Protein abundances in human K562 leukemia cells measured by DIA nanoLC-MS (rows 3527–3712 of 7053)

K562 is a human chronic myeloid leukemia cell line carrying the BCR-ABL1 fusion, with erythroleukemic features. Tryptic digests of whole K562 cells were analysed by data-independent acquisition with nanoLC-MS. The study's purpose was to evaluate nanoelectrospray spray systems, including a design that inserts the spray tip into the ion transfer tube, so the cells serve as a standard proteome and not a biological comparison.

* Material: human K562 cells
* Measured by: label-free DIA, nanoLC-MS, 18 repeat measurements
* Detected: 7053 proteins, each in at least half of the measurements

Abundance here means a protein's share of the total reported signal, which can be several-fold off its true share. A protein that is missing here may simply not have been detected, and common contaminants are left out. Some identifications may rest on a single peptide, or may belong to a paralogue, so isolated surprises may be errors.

* MLEC [Q14165] — 26 ppm
* SFT2D2 [O95562] — 26 ppm
* MED30 [Q96HR3] — 26 ppm
* ERLIN2 [O94905] — 26 ppm
* TBC1D24 [Q9ULP9] — 26 ppm
* MAPK8 [P45983] — 26 ppm
* TMED5 [Q9Y3A6] — 26 ppm
* KYAT1 [Q16773] — 26 ppm
* MINDY3 [Q9H8M7] — 26 ppm
* DHCR7 [Q9UBM7] — 26 ppm
* PER3 [P56645] — 26 ppm
* TSEN54 [Q7Z6J9] — 26 ppm
* FLAD1 [Q8NFF5] — 26 ppm
* NEPRO [Q6NW34] — 26 ppm
* DPM3 [Q9P2X0] — 26 ppm
* NECAP1 [Q8NC96] — 26 ppm
* BABAM2 [Q9NXR7] — 26 ppm
* NF2 [P35240] — 26 ppm
* MAP3K4 [Q9Y6R4] — 26 ppm
* ATP11C [Q8NB49] — 26 ppm
* SENP3 [Q9H4L4] — 26 ppm
* C5orf22 [Q49AR2] — 26 ppm
* HAUS8 [Q9BT25] — 26 ppm
* HLCS [P50747] — 26 ppm
* ZBTB8OS [Q8IWT0] — 26 ppm
* FBXO30 [Q8TB52] — 26 ppm
* VMA22 [Q96NT0] — 26 ppm
* PRORP [O15091] — 26 ppm
* CASP9 [P55211] — 26 ppm
* DPP7 [Q9UHL4] — 26 ppm
* PSTPIP2 [Q9H939] — 26 ppm
* CNOT2 [Q9NZN8] — 26 ppm
* LRRFIP2 [Q9Y608] — 26 ppm
* KCTD20 [Q7Z5Y7] — 26 ppm
* USP34 [Q70CQ2] — 26 ppm
* SMC6 [Q96SB8] — 26 ppm
* TRIP12 [Q14669] — 26 ppm
* NLRP2 [Q9NX02] — 26 ppm
* WRN [Q14191] — 26 ppm
* NOL12 [Q9UGY1] — 26 ppm
* HOXB9 [P17482] — 26 ppm
* NMRAL1 [Q9HBL8] — 26 ppm
* CTDSPL2 [Q05D32] — 26 ppm
* ZNF24 [P17028] — 26 ppm
* LEO1 [Q8WVC0] — 25 ppm
* GTF2H1 [P32780] — 25 ppm
* INTS1 [Q8N201] — 25 ppm
* GGA2 [Q9UJY4] — 25 ppm
* ATAD2B [Q9ULI0] — 25 ppm
* RAF1 [P04049] — 25 ppm
* HMG20B [Q9P0W2] — 25 ppm
* SKP2 [Q13309] — 25 ppm
* IRAK4 [Q9NWZ3] — 25 ppm
* SRFBP1 [Q8NEF9] — 25 ppm
* UBE3C [Q15386] — 25 ppm
* TMED8 [Q6PL24] — 25 ppm
* SPCS1 [Q9Y6A9] — 25 ppm
* PEPD [P12955] — 25 ppm
* TESMIN [Q9Y4I5] — 25 ppm, seen in 10 of 18
* CC2D1A [Q6P1N0] — 25 ppm
* CUX1 [P39880] — 25 ppm
* GGA1 [Q9UJY5] — 25 ppm
* VRK3 [Q8IV63] — 25 ppm
* SNTB2 [Q13425] — 25 ppm
* MSI2 [Q96DH6] — 25 ppm
* EXOC2 [Q96KP1] — 25 ppm
* CHCHD5 [Q9BSY4] — 25 ppm
* SPTLC1 [O15269] — 25 ppm
* ERCC6L [Q2NKX8] — 25 ppm
* ZFP36L2 [P47974] — 25 ppm
* GYS1 [P13807] — 25 ppm
* SEC24D [O94855] — 25 ppm
* NCAPD3 [P42695] — 25 ppm
* EPC2 [Q52LR7] — 25 ppm
* WASHC3 [Q9Y3C0] — 25 ppm
* DHRS3 [O75911] — 25 ppm
* SASS6 [Q6UVJ0] — 25 ppm
* HDHD5 [Q9BXW7] — 25 ppm
* ERCC1 [P07992] — 25 ppm
* PPM1H [Q9ULR3] — 25 ppm
* ELOVL5 [Q9NYP7] — 25 ppm
* TMEM97 [Q5BJF2] — 25 ppm
* GRIPAP1 [Q4V328] — 25 ppm
* ZC3H13 [Q5T200] — 25 ppm
* ARB2A [Q8WUF8] — 25 ppm
* ZC3H7B [Q9UGR2] — 25 ppm
* UBE2Q1 [Q7Z7E8] — 25 ppm
* SP100 [P23497] — 25 ppm
* MADD [Q8WXG6] — 25 ppm
* INTS5 [Q6P9B9] — 25 ppm
* GALNT5 [Q7Z7M9] — 25 ppm
* RNF123 [Q5XPI4] — 25 ppm
* MCCC1 [Q96RQ3] — 25 ppm
* TARBP2 [Q15633] — 25 ppm
* VPS37C [A5D8V6] — 25 ppm
* MRPS18C [Q9Y3D5] — 25 ppm
* CDC42BPA [Q5VT25] — 25 ppm
* TAF15 [Q92804] — 25 ppm
* LYRM2 [Q9NU23] — 25 ppm
* SQLE [Q14534] — 25 ppm
* MT-CO3 [P00414] — 25 ppm
* IFT74 [Q96LB3] — 25 ppm
* PDIA5 [Q14554] — 25 ppm
* CDK5RAP1 [Q96SZ6] — 25 ppm
* TBPL1 [P62380] — 25 ppm
* TONSL [Q96HA7] — 25 ppm
* LNPEP [Q9UIQ6] — 25 ppm
* CD46 [P15529] — 25 ppm
* TFAP4 [Q01664] — 25 ppm
* KIF20A [O95235] — 25 ppm
* TAF2 [Q6P1X5] — 25 ppm
* POP4 [O95707] — 25 ppm
* SMYD5 [Q6GMV2] — 25 ppm
* RRP8 [O43159] — 25 ppm
* CPT2 [P23786] — 25 ppm
* FMC1 [Q96HJ9] — 25 ppm
* DNASE2 [O00115] — 25 ppm
* ARHGAP17 [Q68EM7] — 25 ppm
* ATPAF1 [Q5TC12] — 25 ppm
* GYG1 [P46976] — 25 ppm
* PRRC2B [Q5JSZ5] — 24 ppm
* HOMER1 [Q86YM7] — 24 ppm
* SFSWAP [Q12872] — 24 ppm
* FAM117A [Q9C073] — 24 ppm
* PPP1R14A [Q96A00] — 24 ppm
* ORC6 [Q9Y5N6] — 24 ppm
* CCDC134 [Q9H6E4] — 24 ppm
* CIP2A [Q8TCG1] — 24 ppm
* ZMIZ1 [Q9ULJ6] — 24 ppm
* GMDS [O60547] — 24 ppm
* CERS2 [Q96G23] — 24 ppm
* ADAT2 [Q7Z6V5] — 24 ppm
* GPD1L [Q8N335] — 24 ppm
* GNB4 [Q9HAV0] — 24 ppm
* ASPSCR1 [Q9BZE9] — 24 ppm
* FASTKD3 [Q14CZ7] — 24 ppm
* NDUFA7 [O95182] — 24 ppm
* NUF2 [Q9BZD4] — 24 ppm
* POLR3B [Q9NW08] — 24 ppm
* ABHD16A [O95870] — 24 ppm
* AUP1 [Q9Y679] — 24 ppm
* DNA2 [P51530] — 24 ppm
* ALDH5A1 [P51649] — 24 ppm
* CDK5RAP2 [Q96SN8] — 24 ppm
* EEFSEC [P57772] — 24 ppm
* L2HGDH [Q9H9P8] — 24 ppm
* MIER1 [Q8N108] — 24 ppm
* MED10 [Q9BTT4] — 24 ppm
* C1orf174 [Q8IYL3] — 24 ppm
* ESRRA [P11474] — 24 ppm
* USF1 [P22415] — 24 ppm
* UQCC5 [Q8WVI0] — 24 ppm
* MGA [Q8IWI9] — 24 ppm
* PEX5 [P50542] — 24 ppm
* ANKRD10 [Q9NXR5] — 24 ppm
* GTF2E2 [P29084] — 24 ppm
* PSD4 [Q8NDX1] — 24 ppm
* MPI [P34949] — 24 ppm
* SLC9A6 [Q92581] — 24 ppm
* CNPY3 [Q9BT09] — 24 ppm
* KMT5C [Q86Y97] — 24 ppm
* CD55 [P08174] — 24 ppm
* CENPC [Q03188] — 24 ppm
* CD58 [P19256] — 24 ppm
* VPS8 [Q8N3P4] — 24 ppm
* MBD2 [Q9UBB5] — 24 ppm
* MAPKAP1 [Q9BPZ7] — 24 ppm
* MMAB [Q96EY8] — 24 ppm
* DYNC1LI2 [O43237] — 24 ppm
* NSRP1 [Q9H0G5] — 24 ppm
* HDAC7 [Q8WUI4] — 24 ppm
* NFIC [P08651] — 24 ppm
* NAA35 [Q5VZE5] — 24 ppm
* WDR55 [Q9H6Y2] — 24 ppm
* FN3K [Q9H479] — 24 ppm
* RFK [Q969G6] — 24 ppm
* CETN3 [O15182] — 24 ppm
* MEF2C [Q06413] — 24 ppm
* SUPT4H1 [P63272] — 24 ppm
* WIPI2 [Q9Y4P8] — 24 ppm
* POLR2M [P0CAP2] — 24 ppm
* NOM1 [Q5C9Z4] — 24 ppm
* VPS16 [Q9H269] — 24 ppm
* REX1BD [Q96EN9] — 24 ppm
* ALG5 [Q9Y673] — 24 ppm
* DHODH [Q02127] — 24 ppm